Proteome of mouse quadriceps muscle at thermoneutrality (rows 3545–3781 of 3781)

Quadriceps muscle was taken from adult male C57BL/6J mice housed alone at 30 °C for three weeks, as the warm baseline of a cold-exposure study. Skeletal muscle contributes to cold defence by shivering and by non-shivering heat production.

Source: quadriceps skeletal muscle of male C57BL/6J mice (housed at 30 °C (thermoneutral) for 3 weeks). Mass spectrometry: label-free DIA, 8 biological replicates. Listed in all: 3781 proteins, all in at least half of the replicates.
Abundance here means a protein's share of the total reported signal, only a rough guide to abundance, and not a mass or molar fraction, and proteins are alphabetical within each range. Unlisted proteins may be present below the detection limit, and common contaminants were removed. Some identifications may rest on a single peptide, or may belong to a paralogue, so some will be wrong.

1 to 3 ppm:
gene	protein
Aaas	Aladin
Accsl	Probable inactive 1-aminocyclopropane-1-carboxylate synthase-like protein 2
Acp2	Lysosomal acid phosphatase
Adam17	Disintegrin and metalloproteinase domain-containing protein 17
Adck5	Uncharacterized aarF domain-containing protein kinase 5
Adpgk	ADP-dependent glucokinase
Akr1c6	Estradiol 17 beta-dehydrogenase 5
Aldh16a1	Aldehyde dehydrogenase family 16 member A1
Aldh18a1	Delta-1-pyrroline-5-carboxylate synthase
Ap3m1	AP-3 complex subunit mu-1
Aplp2	Amyloid beta precursor like protein 2
Arfgef1	Brefeldin A-inhibited guanine nucleotide-exchange protein 1
Bud31	Protein BUD31 homolog
C1qc	Complement C1q subcomponent subunit C
Cadm3	Cell adhesion molecule 3
Calb2	Calretinin
Cct6b	T-complex protein 1 subunit zeta-2
Cdc42ep4	Cdc42 effector protein 4
Cdk16	Cyclin-dependent kinase 16
Chdh	Choline dehydrogenase, mitochondrial
Chtop	Chromatin target of PRMT1 protein
Coa5	Cytochrome c oxidase assembly factor 5
Ctf1	Cardiotrophin-1
Cyp2u1	Cytochrome P450 2U1
Cyp4b1	Cytochrome P450 4B1
Ddhd2	Triacylglycerol hydrolase DDHD2
Ddx42	ATP-dependent RNA helicase DDX42
Ddx46	Probable ATP-dependent RNA helicase DDX46
Dhx29	ATP-dependent RNA helicase DHX29
Dhx30	ATP-dependent RNA helicase DHX30
Dnajc9	DnaJ homolog subfamily C member 9
Echdc2	Enoyl-CoA hydratase domain-containing protein 2, mitochondrial
Eef2k	Eukaryotic elongation factor 2 kinase
Elmo2	Engulfment and cell motility protein 2
Epx	Eosinophil peroxidase
Esam	Endothelial cell-selective adhesion molecule
F13b	Coagulation factor XIII B chain
Fdxr	NADPH:adrenodoxin oxidoreductase, mitochondrial
Fgfbp1	Fibroblast growth factor-binding protein 1
Fkbp10	Peptidyl-prolyl cis-trans isomerase FKBP10
Fmnl2	Formin-like protein 2
Fyttd1	UAP56-interacting factor
Gabarap	Gamma-aminobutyric acid receptor-associated protein
Glipr2	Golgi-associated plant pathogenesis-related protein 1
Gnl1	Guanine nucleotide-binding protein-like 1
Golga2	Golgin subfamily A member 2
Golga4	Golgin subfamily A member 4
Gpaa1	GPI-anchor transamidase component GPAA1
Gsta3	Glutathione S-transferase A3
Gucy1a1	Guanylate cyclase soluble subunit alpha-1
Gucy1b1	Guanylate cyclase soluble subunit beta-1
H2-Ab1	H-2 class II histocompatibility antigen, A-S beta chain
Hbp1	HMG box-containing protein 1
Higd1a	HIG1 domain family member 1A, mitochondrial
Hmgn5	High mobility group nucleosome-binding domain-containing protein 5
Icam1	Intercellular adhesion molecule 1
Ilvbl	2-hydroxyacyl-CoA lyase 2
Ireb2	Iron-responsive element-binding protein 2
Isyna1	Inositol-3-phosphate synthase 1
Jup	Junction plakoglobin
Klhl21	Kelch-like protein 21
Krt19/Krt15/Krt17	Keratin, type I cytoskeletal 19
Lgals9	Galectin-9
Lifr	Leukemia inhibitory factor receptor
Lpgat1	Acyl-CoA:lysophosphatidylglycerol acyltransferase 1
Map1s	Microtubule-associated protein 1S
Mcrip1	Mapk-regulated corepressor-interacting protein 1
Metap1d	Methionine aminopeptidase 1D, mitochondrial
Mms19	MMS19 nucleotide excision repair protein homolog
Mocs3	Adenylyltransferase and sulfurtransferase MOCS3
Mrpl33	Large ribosomal subunit protein bL33m
Mrps15	Small ribosomal subunit protein uS15m
Nck2	Cytoplasmic protein NCK2
Nemf	Ribosome quality control complex subunit NEMF
Nf2	Merlin
Niban2	Protein Niban 2
Nkain4	Sodium/potassium-transporting ATPase subunit beta-1-interacting protein 4
Nubp1	Cytosolic Fe-S cluster assembly factor NUBP1
Osgep	tRNA N6-adenosine threonylcarbamoyltransferase
Otud7a	OTU domain-containing protein 7A
P01660	Ig kappa chain V-III region PC 3741/TEPC 111
Pald1	Paladin
Papln	Papilin
Pck2/Pck1	Phosphoenolpyruvate carboxykinase [GTP], mitochondrial
Pdcd7	Programmed cell death protein 7
Pds5b	Sister chromatid cohesion protein PDS5 homolog B
Pigt	GPI-anchor transamidase component PIGT
Pih1d1	PIH1 domain-containing protein 1
Pik3r1	Phosphatidylinositol 3-kinase regulatory subunit alpha
Plekhf1	Pleckstrin homology domain-containing family F member 1
Plxdc2	Plexin domain-containing protein 2
Pogz	Pogo transposable element with ZNF domain
Ppip5k1	Inositol hexakisphosphate and diphosphoinositol-pentakisphosphate kinase 1
Ppp2r5b	Serine/threonine-protein phosphatase 2A 56 kDa regulatory subunit beta isoform
Ppp6r1	Serine/threonine-protein phosphatase 6 regulatory subunit 1
Prrc2c	Protein PRRC2C
Rae1	mRNA export factor
Rbm42	RNA-binding protein 42
Rnaset2a/Rnaset2b	Ribonuclease T2-A
Rnps1	RNA-binding protein with serine-rich domain 1
Rp2	Protein XRP2
S100a16	Protein S100-A16
Scamp1	Secretory carrier-associated membrane protein 1
Sdhaf1	Succinate dehydrogenase assembly factor 1, mitochondrial
Siae	Sialate O-acetylesterase
Smarca2	SWI/SNF-related matrix-associated actin-dependent regulator of chromatin subfamily A member 2
Smim12	Small integral membrane protein 12
Smpdl3a	Cyclic GMP-AMP phosphodiesterase SMPDL3A
Smyd5	Protein-lysine N-trimethyltransferase SMYD5
Sort1	Sortilin
Sp100/Csprs	Nuclear autoantigen Sp-100
Spryd7	SPRY domain-containing protein 7
Stau1	Double-stranded RNA-binding protein Staufen homolog 1
Tbc1d22a	TBC1 domain family member 22A
Tmem123	Porimin
Tmem201	Transmembrane protein 201
Tnpo3	Transportin-3
Trmt10b	tRNA methyltransferase 10 homolog B
Trmt10c	tRNA methyltransferase 10 homolog C
Uck1/Uck2	Uridine-cytidine kinase 1
Use1	Vesicle transport protein USE1
Vps33a	Vacuolar protein sorting-associated protein 33A
Wdr26	WD repeat-containing protein 26
Wdr37	WD repeat-containing protein 37
Zbtb20	Zinc finger and BTB domain-containing protein 20
Znrd2	Protein ZNRD2
Zw10	Centromere/kinetochore protein zw10 homolog

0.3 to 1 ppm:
gene name	protein
Acot11	Acyl-coenzyme A thioesterase 11
Akap8	A-kinase anchor protein 8
Aktip	AKT-interacting protein
Alpk2	Alpha-protein kinase 2
Ankrd23	Ankyrin repeat domain-containing protein 23
Ap4s1	AP-4 complex subunit sigma-1
Aqp4	Aquaporin-4
Arfip1	Arfaptin-1
Arl2	ADP-ribosylation factor-like protein 2
Asb10	Ankyrin repeat and SOCS box protein 10
Atg16l1	Autophagy-related protein 16-1
Atg9a	Autophagy-related protein 9A
Atp6v1d	V-type proton ATPase subunit D
Bet1	BET1 homolog
Bsdc1	BSD domain-containing protein 1
Bysl	Bystin
Cask	Peripheral plasma membrane protein CASK
Cc2d1a	Coiled-coil and C2 domain-containing protein 1A
Ces1/Ces1f	Liver carboxylesterase 1
Cftr	Cystic fibrosis transmembrane conductance regulator
Cpeb3/Cpeb2	Cytoplasmic polyadenylation element-binding protein 3
Cradd	Death domain-containing protein CRADD
Dapk2	Death-associated protein kinase 2
Dixdc1	Dixin
Dynlt1	Dynein light chain Tctex-type 1
Egln1	Egl nine homolog 1
Eipr1	EARP and GARP complex-interacting protein 1
Emcn	Endomucin
Gabpa	GA-binding protein alpha chain
Gbp7	Guanylate-binding protein 7
Gnpnat1	Glucosamine 6-phosphate N-acetyltransferase
Golga3	Golgin subfamily A member 3
Gpat3	Glycerol-3-phosphate acyltransferase 3
Gusb	Beta-glucuronidase
Hcls1	Hematopoietic lineage cell-specific protein
Hectd3	E3 ubiquitin-protein ligase HECTD3
Hip1	Huntingtin-interacting protein 1
Hsbp1	Heat shock factor-binding protein 1
Ifitm3	Interferon-induced transmembrane protein 3
Igfbp7	Insulin-like growth factor-binding protein 7
Inpp4a	Inositol polyphosphate-4-phosphatase type I A
Ivns1abp	Influenza virus NS1A-binding protein homolog
Lsp1	Lymphocyte-specific protein 1
Man2b1	Lysosomal alpha-mannosidase
Masp2	Mannan-binding lectin serine protease 2
Mcl1	Induced myeloid leukemia cell differentiation protein Mcl-1 homolog
Mrpl1	Large ribosomal subunit protein uL1m
Mrpl22	Large ribosomal subunit protein uL22m
Mrps11	Small ribosomal subunit protein uS11m
Mtor	Serine/threonine-protein kinase mTOR
Mxra7	Matrix-remodeling-associated protein 7
Numa1	Nuclear mitotic apparatus protein 1
Pdlim4	PDZ and LIM domain protein 4
Phf5a	PHD finger-like domain-containing protein 5A
Plcb3	1-phosphatidylinositol 4,5-bisphosphate phosphodiesterase beta-3
Prmt7	Protein arginine N-methyltransferase 7
Psmg2	Proteasome assembly chaperone 2
Ptpn2	Tyrosine-protein phosphatase non-receptor type 2
Rasa4	Ras GTPase-activating protein 4
Rbpms	RNA-binding protein with multiple splicing
Rhoq	Rho-related GTP-binding protein RhoQ
Rmnd1	Required for meiotic nuclear division protein 1 homolog
Sbspon	Somatomedin-B and thrombospondin type-1 domain-containing protein
Sco2	Protein SCO2 homolog, mitochondrial
Selenom	Selenoprotein M
Serf2	Small EDRK-rich factor 2
Serpina3c	Serine protease inhibitor A3C
Sh3bgrl2	SH3 domain-binding glutamic acid-rich-like protein 2
Sh3pxd2b	SH3 and PX domain-containing protein 2B
Snrnp40	U5 small nuclear ribonucleoprotein 40 kDa protein
Snx18	Sorting nexin-18
Snx4	Sorting nexin-4
Srpk3	SRSF protein kinase 3
Ssc5d	Soluble scavenger receptor cysteine-rich domain-containing protein SSC5D
Ssrp1	FACT complex subunit SSRP1
Stmn1	Stathmin
Stx16	Syntaxin-16
Stx6	Syntaxin-6
Surf1	Surfeit locus protein 1
Taok1	Serine/threonine-protein kinase TAO1
Tbc1d24	TBC1 domain family member 24
Tex2	Testis-expressed protein 2
Thbd	Thrombomodulin
Timm17a	Mitochondrial import inner membrane translocase subunit Tim17-A
Tmem160	Transmembrane protein 160
Tpk1	Thiamine pyrophosphokinase 1
Trmt5	tRNA (guanine(37)-N(1))-methyltransferase
Tspan7	Tetraspanin-7
Ttc14	Tetratricopeptide repeat protein 14
Uqcc5	Ubiquinol-cytochrome c reductase complex assembly factor 5
Vamp8	Vesicle-associated membrane protein 8
Vps35l	VPS35 endosomal protein-sorting factor-like
Xpnpep3	Xaa-Pro aminopeptidase 3
Yy1	Transcriptional repressor protein YY1

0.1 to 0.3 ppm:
gene	name
Asb15	Ankyrin repeat and SOCS box protein 15
Chchd5	Coiled-coil-helix-coiled-coil-helix domain-containing protein 5
Eif2b1	Translation initiation factor eIF2B subunit alpha
Kdelr1	ER lumen protein-retaining receptor 1
Lrmda	Leucine-rich melanocyte differentiation-associated protein
Mad2l1bp	MAD2L1-binding protein
Mlx	Max-like protein X
Mrpl30	Large ribosomal subunit protein uL30m
Pacs1	Phosphofurin acidic cluster sorting protein 1
Pf4	Platelet factor 4
Pgap1	GPI inositol-deacylase
Slc9a1	Sodium/hydrogen exchanger 1
Sltm	SAFB-like transcription modulator
Stard5	StAR-related lipid transfer protein 5
Tomm6	Mitochondrial import receptor subunit TOM6 homolog
Yipf5	Protein YIPF5